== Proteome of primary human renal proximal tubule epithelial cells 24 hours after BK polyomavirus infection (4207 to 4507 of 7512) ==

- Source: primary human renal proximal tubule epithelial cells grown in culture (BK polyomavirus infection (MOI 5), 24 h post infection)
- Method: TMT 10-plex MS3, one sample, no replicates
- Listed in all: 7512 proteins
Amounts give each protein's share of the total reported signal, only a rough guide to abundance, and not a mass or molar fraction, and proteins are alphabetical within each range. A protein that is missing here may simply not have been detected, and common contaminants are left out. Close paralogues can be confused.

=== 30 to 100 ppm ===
gene	protein
ABCB7	Iron-sulfur clusters transporter ABCB7, mitochondrial
ABCB8	Mitochondrial potassium channel ATP-binding subunit
ACOT2	Acyl-coenzyme A thioesterase 2, mitochondrial
ADCY6	Adenylate cyclase type 6
ADISSP	Adipose-secreted signaling protein
ADO	2-aminoethanethiol dioxygenase
ADPRH	ADP-ribosylhydrolase ARH1
AGPAT3	1-acyl-sn-glycerol-3-phosphate acyltransferase gamma
ALDH3A1	Aldehyde dehydrogenase, dimeric NADP-preferring
ANKRD28	Serine/threonine-protein phosphatase 6 regulatory ankyrin repeat subunit A
APOE	Apolipoprotein E
APOOL	MICOS complex subunit MIC27
ARHGEF10L	Rho guanine nucleotide exchange factor 10-like protein
ARHGEF17	Rho guanine nucleotide exchange factor 17
ARHGEF18	Rho guanine nucleotide exchange factor 18
ARID4B	AT-rich interactive domain-containing protein 4B
ARL2	ADP-ribosylation factor-like protein 2
ARVCF	Splicing regulator ARVCF
ASCC2	Activating signal cointegrator 1 complex subunit 2
ASPSCR1	Tether containing UBX domain for GLUT4
BAG6	Large proline-rich protein BAG6
BCL2L12	Bcl-2-like protein 12
BORCS5	BLOC-1-related complex subunit 5
BRD1	Bromodomain-containing protein 1
BRD2	Bromodomain-containing protein 2
BUD23	18S rRNA (guanine-N(7))-methyltransferase
C1orf50	Uncharacterized protein C1orf50
C2orf49	Ashwin
C7orf25	UPF0415 protein C7orf25
C8orf33	UPF0488 protein C8orf33
CAMKK2	Calcium/calmodulin-dependent protein kinase kinase 2
CANT1	Soluble calcium-activated nucleotidase 1
CARD11	Caspase recruitment domain-containing protein 11
CASKIN2	Caskin-2
CCDC43	Coiled-coil domain-containing protein 43
CCS	Copper chaperone for superoxide dismutase
CD2BP2	CD2 antigen cytoplasmic tail-binding protein 2
CD59	CD59 glycoprotein
CDCA8	Borealin
CDH13	Cadherin-13
CEP135	Centrosomal protein of 135 kDa
CEP97	Centrosomal protein of 97 kDa
CFAP298	Cilia- and flagella-associated protein 298
CGAS	Cyclic GMP-AMP synthase
CGGBP1	CGG triplet repeat-binding protein 1
CHEK1	Serine/threonine-protein kinase Chk1
CHM	Rab proteins geranylgeranyltransferase component A 1
CHMP5	Charged multivesicular body protein 5
CIAO3	Cytosolic iron-sulfur assembly component 3
CLCC1	Chloride channel CLIC-like protein 1
CLGN	Calmegin
CLTCL1	Clathrin heavy chain 2
CLYBL	Citramalyl-CoA lyase, mitochondrial
COL12A1	Collagen alpha-1(XII) chain
COL1A1	Collagen alpha-1(I) chain
CPNE2	Copine-2
CPS1	Carbamoyl-phosphate synthase [ammonia], mitochondrial
CRIM1	Cysteine-rich motor neuron 1 protein
CSNK1G1	Casein kinase I isoform gamma-1
CSTF1	Cleavage stimulation factor subunit 1
CTDSPL2	CTD small phosphatase-like protein 2
CTSZ	Cathepsin Z
CXADR	Coxsackievirus and adenovirus receptor
CYB5A	Cytochrome b5
DAAM1	Disheveled-associated activator of morphogenesis 1
DAG1	Dystroglycan 1
DAPK3	Death-associated protein kinase 3
DBR1	Lariat debranching enzyme
DHPS	Deoxyhypusine synthase
DIXDC1	Dixin
DLG3	Disks large homolog 3
DMD	Dystrophin
DNAAF5	Dynein axonemal assembly factor 5
DNAJA4	DnaJ homolog subfamily A member 4
DNAJB2	DnaJ homolog subfamily B member 2
DOCK6	Dedicator of cytokinesis protein 6
DPF2	Zinc finger protein ubi-d4
DVL1	Segment polarity protein dishevelled homolog DVL-1
DYNLRB1	Dynein light chain roadblock-type 1
EIPR1	EARP and GARP complex-interacting protein 1
EMC8	ER membrane protein complex subunit 8
ERCC6	DNA excision repair protein ERCC-6
ERI3	ERI1 exoribonuclease 3
ESRP1	Epithelial splicing regulatory protein 1
FAM120C	Constitutive coactivator of PPAR-gamma-like protein 2
FAM162A	Protein FAM162A
FAM20B	Glycosaminoglycan xylosylkinase
FAM76B	Protein FAM76B
FAT2	Protocadherin Fat 2
FBXL20	F-box/LRR-repeat protein 20
FGFR1	Fibroblast growth factor receptor 1
FGGY	FGGY carbohydrate kinase domain-containing protein
FKBP11	Peptidyl-prolyl cis-trans isomerase FKBP11
FOXP4	Forkhead box protein P4
FPGT	Fucose-1-phosphate guanylyltransferase
FTL	Ferritin light chain
FUOM	Fucose mutarotase
FYTTD1	UAP56-interacting factor
GLRX	Glutaredoxin-1
GLTP	Glycolipid transfer protein
GMIP	GEM-interacting protein
GOSR2	Golgi SNAP receptor complex member 2
GPC1	Glypican-1
GPC6	Glypican-6
GPD1L	Glycerol-3-phosphate dehydrogenase 1-like protein
GRAMD1A	GRAM domain-containing protein 1A
GSK3B	Glycogen synthase kinase-3 beta
GTF2H2	General transcription factor IIH subunit 2
GUK1	Guanylate kinase
HERPUD2	Homocysteine-responsive endoplasmic reticulum-resident ubiquitin-like domain member 2 protein
HLA-E	HLA class I histocompatibility antigen, alpha chain E
HMGN3	High mobility group nucleosome-binding domain-containing protein 3
HNMT	Histamine N-methyltransferase
HOMER1	Homer protein homolog 1
HSD17B12	Very-long-chain 3-oxoacyl-CoA reductase
HSD17B8	(3R)-3-hydroxyacyl-CoA dehydrogenase
HSDL1	Inactive hydroxysteroid dehydrogenase-like protein 1
HYPK	Huntingtin-interacting protein K
IFT140	Intraflagellar transport protein 140 homolog
IMPA2	Inositol monophosphatase 2
INA	Alpha-internexin
ING2	Inhibitor of growth protein 2
IP6K1	Inositol hexakisphosphate kinase 1
IRF2	Interferon regulatory factor 2
ISCA1	Iron-sulfur cluster assembly 1 homolog, mitochondrial
ISG15	Ubiquitin-like protein ISG15
ISOC1	Isochorismatase domain-containing protein 1
ITM2B	Integral membrane protein 2B
KATNAL1	Katanin p60 ATPase-containing subunit A-like 1
KDSR	3-ketodihydrosphingosine reductase
KHNYN	Protein KHNYN
KIF22	Kinesin-like protein KIF22
KTI12	Protein KTI12 homolog
L3MBTL3	Lethal(3)malignant brain tumor-like protein 3
LARP6	La-related protein 6
LGMN	Legumain
LRRC41	Leucine-rich repeat-containing protein 41
LSM12	Protein LSM12
LSR	Lipolysis-stimulated lipoprotein receptor
MAGED1	Melanoma-associated antigen D1
MAP3K2	Mitogen-activated protein kinase kinase kinase 2
MBIP	MAP3K12-binding inhibitory protein 1
MBOAT7	Membrane-bound acylglycerophosphatidylinositol O-acyltransferase MBOAT7
MCUR1	Mitochondrial calcium uniporter regulator 1
MED10	Mediator of RNA polymerase II transcription subunit 10
MED13L	Mediator of RNA polymerase II transcription subunit 13-like
MED22	Mediator of RNA polymerase II transcription subunit 22
MEN1	Menin
METTL14	N(6)-adenosine-methyltransferase non-catalytic subunit METTL14
METTL16	RNA N(6)-adenosine-methyltransferase METTL16
MFF	Mitochondrial fission factor
Mgu	Uroporphyrinogen-III synthase
MID1	E3 ubiquitin-protein ligase Midline-1
MIER1	Mesoderm induction early response protein 1
MPZL1	Myelin protein zero-like protein 1
MRPL2	Large ribosomal subunit protein uL2m
MRPL22	39S ribosomal protein L22, mitochondrial
MRPS18A	Large ribosomal subunit protein mL66
MRPS34	28S ribosomal protein S34, mitochondrial
MT-CO2	Cytochrome c oxidase subunit 2
MTA3	Metastasis-associated protein MTA3
MTMR9	Myotubularin-related protein 9
MX1	Interferon-induced GTP-binding protein Mx1
N4BP1	NEDD4-binding protein 1
NDC1	Nucleoporin NDC1
NDUFA4	Cytochrome c oxidase subunit NDUFA4
NDUFA6	NADH dehydrogenase [ubiquinone] 1 alpha subcomplex subunit 6
NEB	Nebulin
NEBL	Nebulette
NEK6	Serine/threonine-protein kinase Nek6
NEK7	Serine/threonine-protein kinase Nek7
NFATC2IP	NFATC2-interacting protein
NFKBIB	NF-kappa-B inhibitor beta
NGDN	Neuroguidin
NME3	Nucleoside diphosphate kinase 3
NOSIP	Nitric oxide synthase-interacting protein
NPAT	Protein NPAT
NPM3	Nucleoplasmin-3
NRBP1	Nuclear receptor-binding protein
NT5C3B	7-methylguanosine phosphate-specific 5'-nucleotidase
NUBP2	Cytosolic Fe-S cluster assembly factor NUBP2
NUBPL	Iron-sulfur cluster transfer protein NUBPL
NXT2	NTF2-related export protein 2
OFD1	Centriole and centriolar satellite protein OFD1
ORC2	Origin recognition complex subunit 2
OSBPL1A	Oxysterol-binding protein-related protein 1
OVCA2	Esterase OVCA2
PAFAH1B3	Platelet-activating factor acetylhydrolase IB subunit alpha1
PARVB	Beta-parvin
PAWR	PRKC apoptosis WT1 regulator protein
PEX5	Peroxisomal targeting signal 1 receptor
PGRMC1	Membrane-associated progesterone receptor component 1
PHLPP1	PH domain leucine-rich repeat-containing protein phosphatase 1
PIP4K2A	Phosphatidylinositol 5-phosphate 4-kinase type-2 alpha
PITHD1	PITH domain-containing protein 1
PKLR	Pyruvate kinase PKLR
PMM1	Phosphomannomutase 1
PNPLA8	Calcium-independent phospholipase A2-gamma
POLL	DNA polymerase lambda
POLR2H	DNA-directed RNA polymerases I, II, and III subunit RPABC3
PPCS	Phosphopantothenate--cysteine ligase
PRKAR1B	cAMP-dependent protein kinase type I-beta regulatory subunit
PRPF38B	Pre-mRNA-splicing factor 38B
PRUNE2	Protein prune homolog 2
PTBP2	Polypyrimidine tract-binding protein 2
PTCD2	Pentatricopeptide repeat-containing protein 2, mitochondrial
PTRH2	Peptidyl-tRNA hydrolase 2, mitochondrial
PUDP	Pseudouridine-5'-phosphatase
PURB	Transcriptional regulator protein Pur-beta
QRSL1	Glutamyl-tRNA(Gln) amidotransferase subunit A, mitochondrial
QSOX2	Sulfhydryl oxidase 2
RAB35	Ras-related protein Rab-35
RAB5B	Ras-related protein Rab-5B
RAB6A	Ras-related protein Rab-6A
RAP1GAP2	Rap1 GTPase-activating protein 2
RBM18	Probable RNA-binding protein 18
RBM34	RNA-binding protein 34
RBM45	RNA-binding protein 45
RBM5	RNA-binding protein 5
RCOR1	REST corepressor 1
REPS2	RalBP1-associated Eps domain-containing protein 2
RGS10	Regulator of G-protein signaling 10
RIN2	Ras and Rab interactor 2
RIOK3	Serine/threonine-protein kinase RIO3
RMND1	Required for meiotic nuclear division protein 1 homolog
RNASEL	2-5A-dependent ribonuclease
RNF14	E3 ubiquitin-protein ligase RNF14
RNPS1	RNA-binding protein with serine-rich domain 1
RPE	Ribulose-phosphate 3-epimerase
RPP38	Ribonuclease P protein subunit p38
RSRC1	Serine/Arginine-related protein 53
S100A1	Protein S100-A1
SARG	Specifically androgen-regulated gene protein
SCD	Stearoyl-CoA desaturase
SCRN3	Secernin-3
SDAD1	Protein SDA1 homolog
SECISBP2	Selenocysteine insertion sequence-binding protein 2
SENP1	Sentrin-specific protease 1
SH3BP2	SH3 domain-binding protein 2
SH3D19	SH3 domain-containing protein 19
SLC25A40	Mitochondrial glutathione transporter SLC25A40
SLC2A1	Solute carrier family 2, facilitated glucose transporter member 1
SLC30A9	Proton-coupled zinc antiporter SLC30A9, mitochondrial
SLC35B2	Adenosine 3'-phospho 5'-phosphosulfate transporter 1
SLC4A4	Electrogenic sodium bicarbonate cotransporter 1
SMPD4	Sphingomyelin phosphodiesterase 4
SNX17	Sorting nexin-17
SNX30	Sorting nexin-30
SPATA20	Spermatogenesis-associated protein 20
SPC24	Kinetochore protein Spc24
SPDL1	Protein Spindly
SPG21	Maspardin
SPRYD4	SPRY domain-containing protein 4
STBD1	Starch-binding domain-containing protein 1
STK25	Serine/threonine-protein kinase 25
STK33	Serine/threonine-protein kinase 33
STX17	Syntaxin-17
STX4	Syntaxin-4
STX5	Syntaxin-5
STX8	Syntaxin-8
SUMO1	Small ubiquitin-related modifier 1
TAP1	Antigen peptide transporter 1
TAPBP	Tapasin
TCF25	Ribosome quality control complex subunit TCF25
TEFM	Transcription elongation factor, mitochondrial
TELO2	Telomere length regulation protein TEL2 homolog
TEX30	Testis-expressed protein 30
THBS2	Thrombospondin-2
TIA1	Cytotoxic granule associated RNA binding protein TIA1
TLE1	Transducin-like enhancer protein 1
TMEM126B	Complex I assembly factor TMEM126B, mitochondrial
TMEM43	Transmembrane protein 43
TMEM87A	Transmembrane protein 87A
TNFRSF11B	Tumor necrosis factor receptor superfamily member 11B
TOE1	Target of EGR1 protein 1
TOM1L1	TOM1-like protein 1
TRDMT1	tRNA (cytosine(38)-C(5))-methyltransferase
TRIM22	E3 ubiquitin-protein ligase TRIM22
TSPYL1	Testis-specific Y-encoded-like protein 1
TSTD1	Thiosulfate:glutathione sulfurtransferase
TTN	Titin
TXNDC17	Thioredoxin domain-containing protein 17
UBE2C	Ubiquitin-conjugating enzyme E2 C
UBE2K	Ubiquitin-conjugating enzyme E2 K
UBE3C	Ubiquitin-protein ligase E3C
UBTD2	Ubiquitin domain-containing protein 2
UBXN7	UBX domain-containing protein 7
UGT1A9	UDP-glucuronosyltransferase 1A9
UNC84A	Unc-84 homolog A (C. elegans)
VGLL4	Transcription cofactor vestigial-like protein 4
WASHC3	WASH complex subunit 3
WDR45	WD repeat domain phosphoinositide-interacting protein 4
WRN	Bifunctional 3'-5' exonuclease/ATP-dependent helicase WRN
XDH	Xanthine dehydrogenase/oxidase
XPNPEP3	Xaa-Pro aminopeptidase 3
XXYLT1	Xyloside xylosyltransferase 1
YIPF4	Protein YIPF4
ZFC3H1	Zinc finger C3H1 domain-containing protein
ZNF143	Zinc finger protein 143
ZNF579	Zinc finger protein 579
ZNF830	Zinc finger protein 830